Title: Os06g0156600 protein (KMK0024M20.9), Oryza sativa

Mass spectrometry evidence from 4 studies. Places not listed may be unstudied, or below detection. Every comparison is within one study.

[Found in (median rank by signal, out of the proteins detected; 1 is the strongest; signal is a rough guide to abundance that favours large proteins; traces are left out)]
shoot  no. 760 of 4300 (1 study)
shoot (Oryza sativa with Rhizoctonia solani)  no. 920 of 4300 (1 study)
leaf  no. 2600 of 7500 (3 studies, 2100 to 4300)

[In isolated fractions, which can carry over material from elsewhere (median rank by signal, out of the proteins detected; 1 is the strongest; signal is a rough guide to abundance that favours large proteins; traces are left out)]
shoot, extracellular vesicles  no. 690 of 3900 (1 study)